## rpsG Small ribosomal subunit protein uS7, Francisella tularensis

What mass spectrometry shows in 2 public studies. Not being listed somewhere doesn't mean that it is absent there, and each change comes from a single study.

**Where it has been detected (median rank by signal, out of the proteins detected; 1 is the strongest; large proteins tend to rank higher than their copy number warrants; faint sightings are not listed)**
  cultured cells  rank 17 of 1300 (1 study)

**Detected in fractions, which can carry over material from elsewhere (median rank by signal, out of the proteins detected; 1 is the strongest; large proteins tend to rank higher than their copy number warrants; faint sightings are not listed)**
  cultured cells, membranes  rank 20 of 1100 (1 study)

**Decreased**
  lpxD1 null mutant vs wild type, both at 21 °C, in membrane-enriched fraction of Francisella tularensis subsp. novicida U112 cultures: 1.8-fold (n=3)
  lpxD1 null mutant vs wild type, both at 25 °C, in membrane-enriched fraction of Francisella tularensis subsp. novicida U112 cultures: 1.6-fold (n=3)